## rnjB (Ribonuclease J2), Bacillus subtilis

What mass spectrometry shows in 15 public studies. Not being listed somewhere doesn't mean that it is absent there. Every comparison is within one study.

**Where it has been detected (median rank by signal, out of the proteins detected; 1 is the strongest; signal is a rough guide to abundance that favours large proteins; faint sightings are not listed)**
  pellicle biofilm — no. 230 of 2500 (1 study)
  cultured cells — no. 220 of 1600 (9 studies, middle half 150 to 340)
  spores — no. 290 of 1500 (2 studies, 190 to 390)
  spores and germinating cells — no. 510 of 1500 (1 study)

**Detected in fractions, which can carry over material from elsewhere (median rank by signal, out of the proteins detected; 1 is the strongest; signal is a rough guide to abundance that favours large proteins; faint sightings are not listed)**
  cultured cells, culture medium — no. 30 of 120 (1 study)
  cultured cells, cytosol — no. 220 of 930 (2 studies, 200 to 230)

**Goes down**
  pellicle biofilm of Bacillus subtilis NCIB 3610; 20 h vs 8 h of biofilm growth: 1.6× (n=3)
  pellicle biofilm of Bacillus subtilis NCIB 3610; 32 h vs 8 h of biofilm growth: 1.6× (n=3)